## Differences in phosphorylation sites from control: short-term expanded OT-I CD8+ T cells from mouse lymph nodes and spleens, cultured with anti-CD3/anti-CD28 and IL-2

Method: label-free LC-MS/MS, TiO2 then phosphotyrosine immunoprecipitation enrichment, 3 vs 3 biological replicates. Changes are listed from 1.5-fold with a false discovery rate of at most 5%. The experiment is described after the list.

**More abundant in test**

| gene | site | accession | name | factor | consistent replicates | q |
| --- | --- | --- | --- | --- | --- | --- |
| Mapk1 | Y185 | P63085 | Mitogen-activated protein kinase 1 | 19x | 3/3 | 0.0002 |
| Rasgrp2 | S575 | Q9QUG9 | RAS guanyl-releasing protein 2 | 11x | 2/2 | 0.02 |
| Cblb | Y889 | Q3TTA7 | E3 ubiquitin-protein ligase CBL-B | 9.9x | 2/2 | 0.005 |
| Itk | Y517 | Q03526 | Tyrosine-protein kinase ITK/TSK | 8.1x | 3/3 | 0.003 |
| Cbl | Y672 | P22682 | E3 ubiquitin-protein ligase CBL | 5.8x | 3/3 | 0.005 |
| Ubash3b | Y8 | Q8BGG7 | Ubiquitin-associated and SH3 domain-containing protein B | 5.8x | 2/2 | 0.02 |
| Cd3e | Y170 | P22646 | T-cell surface glycoprotein CD3 epsilon chain | 5x | 2/2 | 0.02 |
| Cbl | Y698 | P22682 | E3 ubiquitin-protein ligase CBL | 4.7x | 3/3 | 0.04 |
| Thrap3 | S679 | Q569Z6 | Thyroid hormone receptor-associated protein 3 | 3.9x | 3/3 | 0.02 |
| Cd3e | Y181 | P22646 | T-cell surface glycoprotein CD3 epsilon chain | 3.2x | 3/3 | 0.01 |
| Ptpn6 | Y536 | P29351 | Tyrosine-protein phosphatase non-receptor type 6 | 3.1x | 3/3 | 0.01 |
| Was | Y293 | P70315 | Actin nucleation-promoting factor WAS | 3x | 2/2 | 0.04 |
| Septin1 | Y5 | P42209 | Septin-1 | 3x | 3/3 | 0.02 |
| Ubash3a | Y9 | Q3V3E1 | Ubiquitin-associated and SH3 domain-containing protein A | 2.8x | 3/3 | 0.02 |

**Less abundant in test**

| symbol | site | accession | protein | factor | consistent replicates | q |
| --- | --- | --- | --- | --- | --- | --- |
| Eef1d | T147 | P57776 | Elongation factor 1-delta | 3.7x | 3/3 | 0.04 |

The two groups: N4 peptide-MHC-I tetramer (30 s) vs unstimulated. Mouse OT-I CD8+ T cells carry a transgenic TCR specific for the SIINFEKL (N4) peptide on MHC class I. After short expansion with anti-CD3/anti-CD28 and IL-2, the cells were stimulated with N4-loaded MHC-I tetramers for 30 s or left unstimulated. Phosphopeptides were enriched with TiO2, and part was further enriched with an anti-phosphotyrosine antibody, before label-free mass spectrometry.

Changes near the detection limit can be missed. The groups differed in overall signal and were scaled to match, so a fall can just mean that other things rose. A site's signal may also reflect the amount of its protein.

The strongest increases are at well-known early TCR signalling sites: the ERK2 activation loop (Mapk1 Y185), the ITK kinase activation loop (Y517), CD3ε ITAM tyrosines, and the ubiquitin ligases CBL and CBL-B.